== Polychromatophilic versus late basophilic human erythroblasts: proteome changes (1 to 318 of 636) ==

Red cell precursors were derived in culture from human CD34+ hematopoietic progenitors and separated by cell sorting. Polychromatophilic erythroblasts, which are accumulating hemoglobin and slowing their division, are compared with the preceding late basophilic stage. The late basophilic cells came from both day-7 and day-14 cultures.

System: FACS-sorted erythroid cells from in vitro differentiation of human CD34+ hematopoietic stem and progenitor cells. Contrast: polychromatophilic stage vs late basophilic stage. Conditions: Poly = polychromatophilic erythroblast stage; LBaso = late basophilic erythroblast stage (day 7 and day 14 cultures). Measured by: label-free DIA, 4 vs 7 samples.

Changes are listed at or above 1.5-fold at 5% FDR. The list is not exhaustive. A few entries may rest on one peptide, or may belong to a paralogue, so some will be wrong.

Of 6637 proteins tested, 355 were higher and 281 lower in “Poly” than in “LBaso”.

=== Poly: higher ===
gene	fold	replicates agreeing
NHERF2	31-fold	4/4
ARG2	12-fold	4/4
GOLGA1	10-fold	4/4
CFL2	8.1-fold	2/2
BICRA	7.8-fold	4/4
NGRN	7.4-fold	4/4
AQP1	6.5-fold	4/4
CTSH	6.5-fold	4/4
SLC12A2	6.4-fold	3/3
TMEM248	6-fold	4/4
PLCG2	5.7-fold	3/3
BCAM	5.6-fold	4/4
TMCC2	5.4-fold	4/4
TNFRSF19	4.5-fold	2/2
HBM	4.5-fold	4/4
MARCHF6	4.4-fold	4/4
SNCA	4.3-fold	4/4
TNS1	4.2-fold	4/4
MYB	4.2-fold	4/4
FAM222B	3.9-fold	2/2
DEF6	3.8-fold	4/4
ZMYM4	3.7-fold	4/4
RNF13	3.7-fold	4/4
STK39	3.7-fold	4/4
EPC1	3.7-fold	4/4
EHD3	3.6-fold	4/4
SOX6	3.6-fold	4/4
RTEL1	3.5-fold	4/4
WEE2	3.5-fold	4/4
SP140L	3.5-fold	4/4
PF4	3.4-fold	2/2
ARL4A	3.4-fold	4/4
GAB2	3.4-fold	4/4
EFL1	3.3-fold	4/4
H1-0	3.3-fold	4/4
POLR3E	3.3-fold	4/4
ST7	3.3-fold	2/2
POLI	3.2-fold	4/4
EPB42	3.2-fold	4/4
SLC4A1	3.2-fold	4/4
GRIP2	3.1-fold	4/4
SNX29	3.1-fold	4/4
SELENBP1	3-fold	4/4
CCDC22	3-fold	4/4
UACA	3-fold	4/4
NUSAP1	2.9-fold	4/4
TRIM10	2.9-fold	4/4
HEMGN	2.9-fold	4/4
CDC34	2.9-fold	4/4
TENT5C	2.9-fold	4/4
BPGM	2.9-fold	4/4
CDKN1B	2.9-fold	4/4
TTLL4	2.9-fold	4/4
CDK17	2.8-fold	4/4
ARG1	2.8-fold	4/4
ISG20	2.8-fold	4/4
PLS1	2.8-fold	4/4
SLC2A1	2.8-fold	4/4
ALDH3A2	2.7-fold	4/4
H2AC21	2.7-fold	4/4
EIF2AK1	2.7-fold	4/4
HSPB7	2.7-fold	4/4
SLFN14	2.7-fold	4/4
HSDL1	2.7-fold	4/4
HSF1	2.7-fold	4/4
ANKLE1	2.7-fold	4/4
H1-10	2.7-fold	4/4
TRAK2	2.6-fold	4/4
RHCE/RHD	2.6-fold	4/4
TTC13	2.6-fold	4/4
HMG20B	2.6-fold	4/4
BCL2L1	2.5-fold	4/4
DNAJB2	2.5-fold	4/4
PGM2L1	2.5-fold	4/4
PAGE2B/PAGE2	2.5-fold	4/4
RHAG	2.5-fold	4/4
RAP1GAP	2.4-fold	4/4
MGST3	2.4-fold	4/4
ALAS2	2.4-fold	4/4
CLIP2	2.4-fold	4/4
GYPA	2.4-fold	4/4
PTMS	2.4-fold	4/4
SNRNP35	2.4-fold	4/4
NIBAN1	2.4-fold	4/4
FTH1	2.4-fold	4/4
OSBP2	2.3-fold	4/4
E2F8	2.3-fold	4/4
SYNE1	2.3-fold	4/4
MTHFD2	2.3-fold	4/4
H1-2	2.3-fold	4/4
TRIM58	2.3-fold	4/4
SLC25A10	2.3-fold	4/4
STOM	2.3-fold	4/4
KSR1	2.3-fold	4/4
KIFC1	2.3-fold	4/4
FTL	2.2-fold	4/4
DMTN	2.2-fold	4/4
PECR	2.2-fold	3/3
SLC25A37	2.2-fold	4/4
CENPA	2.2-fold	2/2
KIF18B	2.2-fold	4/4
CCDC71L	2.2-fold	4/4
DCK	2.2-fold	4/4
RAB6B	2.2-fold	4/4
TTC3	2.2-fold	4/4
VCF1	2.2-fold	4/4
H2BC26	2.1-fold	4/4
CFAP36	2.1-fold	4/4
TMOD1	2.1-fold	4/4
GPCPD1	2.1-fold	4/4
FOXO3	2.1-fold	4/4
RAB6A	2.1-fold	4/4
RICTOR	2.1-fold	4/4
CPEB4	2.1-fold	4/4
SPTA1	2.1-fold	4/4
SLC6A9	2-fold	4/4
HECTD4	2-fold	4/4
CPOX	2-fold	4/4
H1-3	2-fold	4/4
IFT81	2-fold	2/2
PSAT1	2-fold	4/4
TTN	2-fold	4/4
SESN3	2-fold	4/4
HMBS	2-fold	4/4
H3-3A	2-fold	4/4
H2BC12/H2BC12L/H2BC4	2-fold	4/4
MAPRE3	2-fold	4/4
ZSCAN2	2-fold	4/4
MICAL2	2-fold	4/4
MTCH1	2-fold	4/4
ANKRD9	2-fold	3/3
CMPK2	2-fold	4/4
RGCC	2-fold	4/4
RALBP1	2-fold	4/4
SMIM1	2-fold	4/4
RNF123	2-fold	4/4
YRDC	2-fold	4/4
ALG5	2-fold	4/4
AHSP	2-fold	4/4
NDRG4	1.9-fold	4/4
H1-4	1.9-fold	4/4
RNF11	1.9-fold	4/4
DLC1	1.9-fold	4/4
H2AC4/H2AC11/H2AC7/…	1.9-fold	4/4
GTPBP2	1.9-fold	4/4
EPN2	1.9-fold	4/4
CCNDBP1	1.9-fold	4/4
PEX13	1.9-fold	4/4
MAFG	1.9-fold	4/4
LGALS3	1.9-fold	4/4
RIC1	1.9-fold	4/4
KIF22	1.9-fold	4/4
KHDC4	1.9-fold	4/4
CMAS	1.9-fold	4/4
GCLC	1.9-fold	4/4

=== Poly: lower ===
gene	fold	replicates agreeing
CCDC88C	11-fold	3/3
FGD3	7.5-fold	3/3
SAMSN1	6.4-fold	3/3
GPANK1	6-fold	3/3
BCR	5.9-fold	3/3
PROSER2	5.8-fold	4/4
NMRAL1	5.7-fold	2/2
NEU1	5.5-fold	4/4
MVP	5.4-fold	3/3
DTWD2	4.9-fold	2/2
EMC6	4.5-fold	4/4
E4F1	4.4-fold	2/2
TMCO3	4.3-fold	3/3
ASB6	4.3-fold	3/3
ASRGL1	4.2-fold	3/3
APOBEC3D	4.1-fold	2/2
LAPTM5	4.1-fold	4/4
CXorf38	4-fold	4/4
TDRD7	3.7-fold	2/2
BST2	3.6-fold	3/3
TIMM17B	3.5-fold	4/4
ERAL1	3.5-fold	3/3
ENG	3.4-fold	4/4
NCKAP1L	3.3-fold	3/3
FADS2	3.2-fold	4/4
MACROH2A2	3.2-fold	4/4
WDSUB1	3.1-fold	3/3
SDC4	3.1-fold	4/4
GTF3A	3-fold	4/4
MGA	3-fold	4/4
MCRIP2	2.9-fold	4/4
ISG15	2.9-fold	4/4
RBL2	2.9-fold	4/4
NDFIP2	2.9-fold	4/4
MSL3	2.8-fold	4/4
KIT	2.8-fold	4/4
RRN3	2.8-fold	4/4
HOOK1	2.8-fold	2/2
APBB1IP	2.7-fold	4/4
CMTR2	2.7-fold	2/2
TBC1D4	2.6-fold	4/4
CYFIP2	2.6-fold	3/3
SEC24D	2.5-fold	3/3
TRIP6	2.5-fold	4/4
GPATCH4	2.5-fold	4/4
COQ8B	2.4-fold	4/4
PTDSS1	2.4-fold	3/3
CD320	2.4-fold	4/4
RIN3	2.4-fold	3/3
RNF24	2.3-fold	4/4
LEPR	2.3-fold	4/4
LIAS	2.3-fold	3/3
NME6	2.3-fold	4/4
KCNH2	2.3-fold	4/4
SLC26A2	2.3-fold	4/4
PLA2G12A	2.3-fold	2/2
ZMAT3	2.3-fold	2/2
PYCARD	2.3-fold	4/4
SLFN11	2.3-fold	3/3
IFITM3	2.3-fold	4/4
HMGCS1	2.2-fold	4/4
CCDC28B	2.2-fold	2/2
PUS7L	2.2-fold	3/3
LDLR	2.2-fold	4/4
RNF149	2.2-fold	3/3
GALNT1	2.2-fold	4/4
WDR46	2.2-fold	4/4
TMEM87A	2.2-fold	4/4
NKTR	2.2-fold	4/4
MAU2	2.2-fold	4/4
SMIM26	2.1-fold	3/3
DNAJB14	2.1-fold	3/3
BDH2	2.1-fold	3/3
ENDOG	2.1-fold	3/3
ZNF768	2.1-fold	4/4
TGOLN2	2.1-fold	4/4
SELPLG	2.1-fold	4/4
BET1L	2.1-fold	2/2
NCKAP1	2.1-fold	3/3
CPD	2.1-fold	4/4
FDFT1	2.1-fold	4/4
ZNF770	2-fold	3/3
TNFRSF10B	2-fold	4/4
SEPTIN9	2-fold	4/4
FAR1	2-fold	4/4
SERINC5	2-fold	4/4
ADAM10	2-fold	4/4
UTP6	2-fold	4/4
DCAF13	2-fold	4/4
CAVIN2	2-fold	3/3
CD151	2-fold	4/4
ANXA2	2-fold	4/4
GALNT7	1.9-fold	3/3
CLNS1A	1.9-fold	4/4
MARS2	1.9-fold	3/3
PREPL	1.9-fold	4/4
UAP1	1.9-fold	4/4
SERINC3	1.9-fold	4/4
WDR41	1.9-fold	4/4
PDCD4	1.9-fold	4/4
IFNGR1	1.9-fold	4/4
IRF2BPL	1.9-fold	3/3
ARB2A	1.9-fold	4/4
JAK1	1.9-fold	4/4
GINM1	1.9-fold	3/3
UXS1	1.9-fold	3/3
ACSL6	1.9-fold	4/4
NT5DC2	1.8-fold	4/4
MRPL20	1.8-fold	4/4
TPRN	1.8-fold	4/4
RBM19	1.8-fold	4/4
UCK2	1.8-fold	4/4
PTPRC	1.8-fold	3/3
POLR3H	1.8-fold	2/2
HDAC7	1.8-fold	4/4
SDF4	1.8-fold	3/3
FABP5	1.8-fold	4/4
PDYN	1.8-fold	4/4
ELMO1	1.8-fold	4/4
TBC1D10A	1.8-fold	4/4
RPL7L1	1.8-fold	4/4
PLEKHB2	1.8-fold	4/4
GNA15	1.8-fold	4/4
SIL1	1.8-fold	3/3
BAG3	1.8-fold	4/4
MAN1A2	1.8-fold	3/3
UGCG	1.7-fold	4/4
ABITRAM	1.7-fold	3/3
PRMT9	1.7-fold	3/3
CHURC1	1.7-fold	3/3
LCP2	1.7-fold	4/4
TIMM8B	1.7-fold	4/4
PLD3	1.7-fold	4/4
STRADA	1.7-fold	4/4
FBXO6	1.7-fold	4/4
FLNB	1.7-fold	4/4
PRORP	1.7-fold	4/4
SQSTM1	1.7-fold	4/4
PMS1	1.7-fold	2/2
SPINT2	1.7-fold	4/4
IL10RB	1.7-fold	3/3
LTV1	1.7-fold	4/4
ING5	1.7-fold	4/4
GOLIM4	1.7-fold	4/4
RNASET2	1.7-fold	4/4
CD81	1.7-fold	4/4
ACACA	1.7-fold	4/4
TCAF1	1.7-fold	4/4
JTB	1.7-fold	4/4
TYSND1	1.7-fold	3/3
RPL37A	1.7-fold	4/4
AK6	1.7-fold	4/4
NOL10	1.7-fold	4/4
NOB1	1.7-fold	4/4

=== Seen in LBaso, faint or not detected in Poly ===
symbol	replicates detected
EMILIN2	7/7
TNRC18	6/7
SINHCAF	7/7
PHF23	7/7
IL2RG	6/7
METTL25	7/7
MCEMP1	6/7
BTBD1	6/7
BACE2	6/7

Red cell surface proteins such as aquaporin-1 and the Lutheran glycoprotein BCAM rise, as do hemoglobin subunit mu and the erythroid transcription factor SOX6. Several proteins typical of other blood cells fall, including LAPTM5, NCKAP1L and BST2, which may partly reflect fewer non-erythroid cells in the later sort.